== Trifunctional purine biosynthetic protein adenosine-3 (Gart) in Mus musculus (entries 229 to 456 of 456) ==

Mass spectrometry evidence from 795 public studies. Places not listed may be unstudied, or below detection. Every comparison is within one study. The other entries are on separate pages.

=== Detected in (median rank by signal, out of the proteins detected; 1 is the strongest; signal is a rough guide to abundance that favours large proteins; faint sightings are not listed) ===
primary neurons  no. 1800 of 9200 (1 study)
morula  no. 950 of 2400 (4 studies, 830 to 1800)
striatum  no. 1400 of 5100 (9 studies, middle half 1200 to 1700)
bone marrow-derived macrophages (Mus musculus with Mycobacterium avium)  no. 900 of 2100 (1 study)
forepaw  no. 1200 of 3500 (1 study)
mini-oocytes  no. 1500 of 6000 (1 study)
hypothalamus  no. 1400 of 5000 (8 studies, middle half 1200 to 1800)
cerebral cortex  no. 1400 of 4800 (14 studies, middle half 920 to 1700)
tendon  no. 1200 of 3600 (1 study)
nucleus accumbens  no. 1400 of 5400 (1 study)
kidney  no. 1400 of 5200 (23 studies, middle half 1100 to 1700)
blood myeloid cells  no. 1500 of 6000 (1 study)
mast cells  no. 1600 of 6600 (1 study)
trachea  no. 720 of 1300 (1 study)
small intestine epithelium  no. 1300 of 4200 (2 studies, 1200 to 1400)
corpus callosum  no. 1400 of 5100 (2 studies, 1400 to 1500)
pancreatic islets  no. 1600 of 5900 (5 studies, 1200 to 2100)
brain  no. 1400 of 4400 (44 studies, middle half 1100 to 1800)
Hepa 1-6 cells  no. 1600 of 6100 (2 studies, 1100 to 2100)
cortical cultures  no. 1300 of 4200 (1 study)
peritoneal macrophages  no. 1700 of 6800 (1 study)
aortic arch  no. 850 of 1700 (1 study)
embryo  no. 1500 of 5400 (2 studies, 190 to 2900)
skin  no. 1100 of 2700 (3 studies, 780 to 1300)
adipose tissue  no. 1700 of 6500 (1 study)
oocytes  no. 1300 of 3600 (5 studies, 490 to 2200)
γδT17 cells  no. 1700 of 6100 (1 study)
colon enterocytes  no. 830 of 1500 (1 study)
colonic mucus  no. 840 of 1500 (1 study)
microglia  no. 1600 of 5600 (10 studies, middle half 1400 to 2100)
calvarial osteoblasts  no. 1500 of 4800 (1 study)
gonadal white adipocytes  no. 1900 of 7600 (1 study)
lacrimal gland  no. 840 of 1500 (1 study)
glomerulus  no. 1600 of 5100 (4 studies, 1200 to 2100)
lymph node fibroblastic reticular cells  no. 1200 of 2800 (1 study)
spinal cord  no. 1300 of 3300 (5 studies, 1200 to 1800)
skeletal muscle fibers  no. 900 of 1600 (2 studies, 860 to 940)
subcutaneous adipose tissue  no. 1800 of 6200 (2 studies, 1500 to 2000)
gonadal adipose tissue  no. 1800 of 6400 (1 study)
subcutaneous white adipose tissue  no. 1800 of 6100 (3 studies, 1600 to 1900)
neural retina  no. 1800 of 6200 (2 studies, 1300 to 2200)
dentate gyrus  no. 1400 of 3800 (2 studies, 1200 to 1600)
blood basophils  no. 1400 of 3700 (1 study)
aorta  no. 1400 of 4000 (4 studies, 1100 to 2500)
astrocytes  no. 1900 of 6800 (2 studies, 890 to 2900)
cerebrospinal fluid  no. 1200 of 2800 (1 study)
middle cerebral artery  no. 750 of 1100 (1 study)
bone marrow-derived dendritic cells  no. 1200 of 2900 (2 studies, 1200 to 1300)
cerebellum  no. 1400 of 3600 (11 studies, middle half 1100 to 1900)
sperm  no. 1600 of 4600 (2 studies, 1300 to 1900)
monocytic MDSCs  no. 1000 of 1900 (1 study)
hippocampal neurons  no. 2000 of 7300 (2 studies, 1900 to 2200)
cortico-hippocampal neurons  no. 1500 of 3800 (1 study)
C2C12 myotubes  no. 1500 of 3700 (4 studies, 1100 to 2900)
hippocampus  no. 1600 of 4500 (36 studies, middle half 1200 to 2000)
visceral adipose tissue  no. 2000 of 6300 (2 studies, 1600 to 2400)
cortical projection neurons  no. 930 of 1400 (1 study)
peripheral nerve  no. 1300 of 2900 (1 study)
full-grown oocytes  no. 1500 of 3800 (2 studies, 1400 to 1700)
splenic red pulp macrophages  no. 2000 of 6400 (1 study)
brainstem  no. 1800 of 5000 (2 studies, 1700 to 1800)
bone marrow-derived dendritic cells (Mus musculus with Murine coronavirus)  no. 1300 of 2600 (1 study)
Hoxb8-derived neutrophils  no. 1600 of 3900 (1 study)
EpH4 cells  no. 1100 of 1800 (1 study)
round spermatids  no. 2000 of 6100 (2 studies, 1700 to 2300)
colon epithelium (Mus musculus with Citrobacter rodentium)  no. 2100 of 6300 (1 study)
suprachiasmatic nucleus  no. 1000 of 1500 (1 study)
forebrain excitatory neurons  no. 1800 of 4700 (1 study)
circle of Willis  no. 1700 of 4000 (1 study)
aortic root  no. 1400 of 2400 (1 study)
oocytes and preimplantation embryos  no. 1400 of 2600 (1 study)
glomerular endothelial cells  no. 1800 of 4000 (1 study)
saliva  no. 1600 of 2700 (1 study)
dorsal root ganglion  no. 2600 of 7900 (3 studies, 650 to 2900)
cultured hippocampal neurons  no. 2100 of 4400 (1 study)
late 2-cell embryo  no. 2300 of 5200 (2 studies, 2000 to 2600)
motor cortex  no. 1400 of 2100 (1 study)
mixed forebrain culture  no. 1800 of 3300 (1 study)
medial prefrontal cortex  no. 1600 of 2400 (1 study)
kidney tubules  no. 2500 of 6100 (2 studies, 2200 to 2700)
primary hepatocytes  no. 2200 of 4900 (2 studies, 1400 to 3100)
Purkinje cells  no. 1700 of 2600 (1 study)
MII oocytes  no. 2400 of 5200 (2 studies, 2300 to 2600)
late 1-cell embryo  no. 2500 of 5200 (2 studies, 2200 to 2800)
mesangial cells  no. 2100 of 3500 (1 study)
cortical GFP-negative cells  no. 2400 of 4700 (1 study)
brain endothelial cells  no. 2500 of 4900 (4 studies, 1800 to 2700)
prostate  no. 2100 of 3100 (2 studies, 2000 to 2100)
liver-recruited macrophages  no. 2700 of 4600 (1 study)
dentate gyrus granule cell layer  no. 2500 of 3700 (1 study)
mammary xenograft tumor (Homo sapiens with Mus musculus)  no. 5300 of 8100 (1 study)

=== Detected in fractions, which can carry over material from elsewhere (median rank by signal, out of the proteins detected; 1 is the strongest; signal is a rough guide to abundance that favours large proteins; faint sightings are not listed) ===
embryonic stem cells, cytosol  no. 67 of 3300 (1 study)
bone marrow, cytoplasm  no. 280 of 7300 (1 study)
MH-S cells, extracellular vesicles  no. 240 of 4300 (1 study)
gastrocnemius muscle, soluble fraction  no. 250 of 4300 (1 study)
stem cells, chromatin  no. 260 of 4300 (1 study)
embryonic fibroblasts, cytoplasm  no. 180 of 2000 (1 study)
heart left ventricle, soluble fraction  no. 250 of 3800 (1 study)
mesothelial cells, cytosol  no. 300 of 4200 (1 study)
4T1 cells, extracellular vesicles  no. 160 of 1100 (1 study)
epiblast stem cells, chromatin  no. 310 of 4000 (1 study)
primary myoblasts, cytoplasm  no. 340 of 3800 (1 study)
bone marrow neutrophils, neutrophil extracellular traps  no. 390 of 4600 (1 study)
liver, post-nuclear supernatant  no. 360 of 3800 (1 study)
bone marrow neutrophils, neutrophil extracellular traps (Mus musculus with SFTS virus)  no. 390 of 4200 (1 study)
pancreatic cancer cells, culture medium  no. 320 of 2800 (1 study)
T-cell blasts, T-cell immunological synaptosomes  no. 420 of 3300 (1 study)
cortical neurons, membranes  no. 350 of 1900 (1 study)
small intestinal epithelial cells, cytosol  no. 560 of 4900 (1 study)
skeletal muscle, cytosol  no. 310 of 1500 (1 study)
bone marrow c-Kit+ cells, culture medium  no. 260 of 1000 (1 study)
T-cell blasts, exosomes  no. 450 of 3100 (1 study)
cytotoxic T cells, extracellular vesicles  no. 330 of 1500 (1 study)
heart, membranes  no. 630 of 4900 (1 study)
M1 myeloid leukemia cells, cell surface  no. 290 of 990 (1 study)
TKE2 cells, extracellular vesicles  no. 310 of 1200 (1 study)
cytotoxic T cells, culture medium  no. 310 of 1000 (1 study)
cancer-associated fibroblasts, culture medium  no. 570 of 3400 (1 study)
embryonic stem cells, chromatin  no. 580 of 3500 (3 studies, 410 to 900)
early differentiated embryonic stem cells, chromatin  no. 660 of 4200 (1 study)
embryonic stem cells, nuclear extract  no. 530 of 2700 (1 study)
pancreas, soluble fraction  no. 670 of 4000 (1 study)
intestinal organoids, mitochondria  no. 550 of 2700 (1 study)
hepatic stellate cells, cytosol  no. 600 of 3100 (1 study)
iKras PDAC cells, OOPS organic phase  no. 580 of 2800 (1 study)
embryonic stem cells, mitotic chromosomes  no. 630 of 3100 (1 study)
astrocytes, culture medium  no. 660 of 3400 (1 study)
C2C12 cells, cytoplasm  no. 950 of 6900 (1 study)
embryonic stem cells, nucleus  no. 860 of 5400 (2 studies, 130 to 1600)
MC38 cells, culture medium  no. 500 of 1800 (1 study)
liver, cytoplasm  no. 990 of 6600 (1 study)
E0771 LM2 cells, plasma membrane  no. 730 of 3300 (1 study)
brain endothelial cells, culture medium  no. 570 of 2000 (1 study)
embryonic fibroblasts, membranes  no. 780 of 3700 (1 study)
retina photoreceptor segments, photoreceptor segments  no. 720 of 3000 (1 study)
heart, decellularized extracellular matrix  no. 690 of 2600 (1 study)
cerebral cortex, synaptoneurosomes  no. 1300 of 8600 (1 study)
cerebral cortex, cytosol  no. 1300 of 8200 (1 study)
hippocampus, cytosol  no. 1200 of 7800 (1 study)
SCLC cells, extracellular vesicles  no. 680 of 2300 (1 study)
cortical neuron neurites, neurites  no. 990 of 4500 (1 study)
9091 pancreatic cancer cells, culture medium  no. 770 of 2700 (1 study)
frontal cortex, synaptosomes  no. 870 of 3000 (1 study)
bone marrow, membranes  no. 1500 of 8500 (1 study)
gonadal white adipocytes, culture medium  no. 1400 of 6900 (1 study)
lung, nuclear extract  no. 1600 of 7400 (1 study)
hippocampus, synaptosomes  no. 1700 of 6600 (2 studies, 1100 to 2300)
brain endothelial cells, extracellular vesicles  no. 1500 of 4900 (1 study)
small intestinal epithelial cells, membranes  no. 1700 of 6400 (1 study)
liver, nuclear extract  no. 1700 of 6500 (1 study)
mesothelial cells, membranes  no. 1700 of 6000 (1 study)
cerebral cortex, synaptosomes  no. 2000 of 8100 (1 study)

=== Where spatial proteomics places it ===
cytosol  kidney, liver, tibialis anterior muscle, E14TG2a cells, RAW264.7 cells

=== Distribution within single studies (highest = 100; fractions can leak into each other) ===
podocytes 100, glomerular endothelial cells 53, mesangial cells 36
thymus 100, spleen 76, lung 8, kidney 1
blastocyst 100, morula 68, 8-cell embryo 52, 4-cell embryo 31, down to MII oocytes 21
skeletal muscle 100, muscle-tendon junction 78, tendon 27
BV-2 cells 100, cultured microglia 37, microglia 23
bone marrow 100, spleen 88, small intestine 64, skeletal muscle 59, down to kidney 26
dorsal spinal cord 100, paw skin 27, sciatic nerve 24, dorsal root ganglion 10
fractions of neural stem cells: cytosol 100, whole 60, nucleus 10
fractions of 4T1 cells: large extracellular vesicles 100, small extracellular vesicles 61, blebbisomes 59, 2800 g pellet 52, down to motile vesicles 26

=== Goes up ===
8-cell embryo vs 4-cell embryo [mouse oocytes and preimplantation embryos]: 1.7-fold (n=3)
LPS + IL-4 stimulation vs naive [primary B cells from mouse lymph nodes, activated in culture]: 3.3-fold (n=3)
activated vs naive [primary B cells from mouse lymph nodes]: 2.1-fold (n=3)
LPS and IL-4 (24 h) vs naive [CD19+ B cells sorted from lymph nodes of adult C57BL/6 mice]: 2.1-fold (n=3)
anti-CD40 + IL-4 (40 h) vs naive [B cells purified from lymph nodes of adult C57BL/6 mice]: 2-fold (n=3)
anti-IgM (40 h) vs naive [B cells purified from lymph nodes of adult C57BL/6 mice]: 2.8-fold (n=3)
anti-IgM + anti-CD40 (40 h) vs naive [B cells purified from lymph nodes of adult C57BL/6 mice]: 3.3-fold (n=3)
anti-IgM + anti-CD40 + IL-4 (40 h) vs naive [B cells purified from lymph nodes of adult C57BL/6 mice]: 3-fold (n=3)
anti-IgM + IL-4 (40 h) vs naive [B cells purified from lymph nodes of adult C57BL/6 mice]: 2.6-fold (n=3)
blastocyst vs full-grown oocyte [blastocysts from C57BL/6J female x PWK/PhJ male mice, cultured in vitro from 8-cell embryos vs full-grown oocytes of C57BL/6J female mice]: 5.6-fold (n=2)
24 h anti-CD3/CD28 activation vs resting, wild type [naive CD4 T cells sorted from lymph nodes of mice]: 2.6-fold (n=3)
CD3/CD28 stimulation for 48 h vs not stimulated, Foxk1 knockout [CD8+ T cells from wild-type mice]: 2.6-fold (n=4)
day 3 vs day 0 of reprogramming, wild-type [mouse embryonic fibroblasts and early iPSC colonies during reprogramming with Yamanaka factors]: 2.3-fold (n=3)
day 3 vs day 0 of reprogramming, CYLD-deficient [mouse embryonic fibroblasts and early iPSC colonies during reprogramming with Yamanaka factors]: 2.7-fold (n=3)
48 h of epiblast-like cell induction vs untreated [mouse embryonic stem cells (E14TG2a) differentiated towards epiblast-like cells]: 1.7-fold (n=4)
72 h of epiblast-like cell induction vs untreated [mouse embryonic stem cells (E14TG2a) differentiated towards epiblast-like cells]: 1.8-fold (n=4)
serum/LIF steady state vs 2iL ground state [mouse E14Tg2a embryonic stem cells]: 1.6-fold (n=3)
epiblast-like stem cells (72 h) vs 2iL ground state [mouse E14Tg2a embryonic stem cells]: 1.6-fold (n=3)
2iL to serum/LIF for 3 days vs 2iL [mouse E14Tg2a embryonic stem cells]: 1.6-fold (n=3)
2iL to serum/LIF for 7 days vs 2iL [mouse E14Tg2a embryonic stem cells]: 1.6-fold (n=3)
Bud23 knockout (Mck-Cre) vs Cre-negative littermate control [hearts of 26-day-old Bud23 fl/fl mice]: 1.6-fold (n=3)
MYC-driven hepatocellular carcinoma (MYC on) vs normal liver (MYC off) [liver of LAP-tTA/tetO-MYC mice]: 2.5-fold (n=9)
morula vs 8-cell embryo [mouse oocytes and pre-implantation embryos, zona pellucida removed]: quantified only in Morula (n=2)
24 h activation with anti-CD3/CD28 vs resting, young mice [naive CD4+ T cells purified from spleens of mice]: 3-fold (n=3)
Maea conditional knockout vs wild type [sorted blood reticulocytes of mice]: 1.6-fold (n=3)
Ube2h conditional knockout vs wild type [sorted blood reticulocytes of mice]: 1.7-fold (n=3)
Ube2h conditional knockout (Vav1-Cre) vs wild type [sorted blood reticulocytes of mice]: 1.9-fold (n=3)
Maea conditional knockout (Vav1-Cre) vs wild type [sorted blood reticulocytes of mice]: 1.8-fold (n=2)
round spermatids vs late diplotene spermatocytes [sorted male germ cells from mouse testis]: 1.9-fold (n=3)
activated (CD11a-positive) vs control (CD11a-negative) CD4+ T cells, in wild-type mice [flow-sorted splenic CD4+ T cells from Plasmodium chabaudi-infected mice at day 6 of infection]: 1.5-fold (n=3)
activated (CD11a-positive) vs control (CD11a-negative) CD4+ T cells, in P2rx7 knockout mice [flow-sorted splenic CD4+ T cells from Plasmodium chabaudi-infected mice at day 6 of infection]: 2-fold (n=3)
corneal abrasion (18 h) vs basal, in Pax6+/+ mice [tears of adult female mice]: 1.9-fold (n=5)

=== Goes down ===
trametinib plus nintedanib (7 days) vs untreated [secreted proteins in concentrated culture supernatant of mouse 9091 pancreatic cancer cells]: 2-fold (n=3)
Myc knockout vs control [splenic follicular B cells from mice, sorted and activated in culture with anti-IgM and IL-4 for 24 h]: 1.9-fold (n=3)
M1 polarisation vs M0, wild-type macrophages [conditioned medium (secretome) of cultured wild-type mouse bone marrow-derived macrophages]: 2.8-fold (n=4)
CYLD-deficient vs wild-type, day 3 of reprogramming [mouse embryonic fibroblasts and early iPSC colonies during reprogramming with Yamanaka factors]: 1.9-fold (n=3)
CYLD-deficient vs wild-type, day 4 of reprogramming [mouse embryonic fibroblasts and early iPSC colonies during reprogramming with Yamanaka factors]: 1.6-fold (n=3)
2i + LIF medium vs serum + LIF medium [chromatin purified by SPACE from 46C mouse embryonic stem cells]: 1.5-fold (n=2)
COX10 knockout vs wild type [gastrocnemius muscle of adult male mice]: 2.1-fold (n=3)
120 h vs 0 h [mouse embryonic stem cell-derived gastruloids]: 1.5-fold (n=3)
day 4 neutrophils vs day 0 progenitors, control cells [neutrophils differentiated from mouse Hoxb8 cells for 4 days vs mouse Hoxb8 cell-derived progenitors, before differentiation]: 2.9-fold (n=3)
differentiated enterocyte-like state (Wnt inhibition with IWP-2) vs crypt-like state (Wnt stimulation with CHIR99021) [mini-gut organoids grown from mouse Lgr5+ intestinal stem cells in Matrigel]: 2-fold (n=3)
differentiated (Wnt inhibition, IWP-2) vs crypt-like (Wnt stimulation, CHIR99021) [mini-gut organoids grown in Matrigel from mouse Lgr5+ intestinal stem cells]: 2-fold (n=3)
tirapazamine-resistant subline (kept in 5 µM tirapazamine) vs parental line [mouse MH22a hepatoma cells]: 1.6-fold (n=3)
ERK inhibitor (24 h) vs DMSO [primary myoblasts isolated from mouse gastrocnemius muscle and expanded in culture]: 2.2-fold (n=3)
early diplotene vs late pachytene spermatocytes [sorted male germ cells from mouse testis]: 1.7-fold (n=3)
4 weeks vs 1 week of age [spleen of C57BL/6J mice]: 1.6-fold (n=10)

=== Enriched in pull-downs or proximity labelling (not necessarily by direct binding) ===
anti-GR pull-down vs IgG pull-down, in wild-type cells [anti-GR ChIP pull-downs from mouse embryonic fibroblasts]: quantified only in wild-type GR (n=3)
DPPA3-FLAG anti-FLAG pull-down vs control IgG [anti-FLAG pull-downs from formaldehyde-crosslinked doxycycline-inducible Dppa3-FLAG mouse embryonic stem cells]: 2.1-fold (n=3)
anti-ESRRB IP vs control antibody IP, asynchronous cells [control-antibody and anti-ESRRB chromatin immunoprecipitates from crosslinked mouse E14 embryonic stem cells]: 8.5-fold (n=3)

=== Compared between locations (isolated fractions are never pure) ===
MoVes vs small EVs [extracellular vesicles from mouse 4T1 breast cancer cells]: 2.1-fold lower (n=3)
MoVes vs large EVs [extracellular vesicles from mouse 4T1 breast cancer cells]: 4.4-fold lower (n=3)
brain capillary fraction vs whole brain lysate [Mus musculus]: 3.4-fold lower (n=4)
isolated brain endothelial cells vs full brain tissue [Mus musculus]: 2-fold lower (n=4)
secretory progenitors and deep crypt secretory cells vs stem cells [Mus musculus]: 2-fold lower (n=3)
dorsal spinal cord vs dorsal root ganglia [Mus musculus]: 9.3-fold higher (n=6)
kidney vs liver, ZT4 [Mus musculus nuclear extract]: 1.9-fold lower (n=3)
kidney vs liver, ZT7 [Mus musculus nuclear extract]: 1.8-fold lower (n=3)
nucleus vs whole cell input [mouse neural stem cells]: 5.8-fold lower (n=4)
nucleus vs cytosol [mouse neural stem cells]: 10-fold lower (n=4)
podocytes vs endothelial cells [Mus musculus]: 1.9-fold higher (n=5)
preCFU-E vs preMegE, both wild type [Mus musculus]: 1.6-fold higher (n=3)
outer nuclear layer vs photoreceptor segments, in control mice [Mus musculus]: 2.4-fold lower (n=6)
epithelial cell-enriched fraction vs whole jejunum tissue [Mus musculus]: 1.5-fold lower (n=9)
tendon vs central muscle [soleus muscle of mice, dissected into parts]: 3.5-fold lower (n=4)
tendon vs muscle-tendon junction [soleus muscle of mice, dissected into parts]: 3-fold lower (n=4)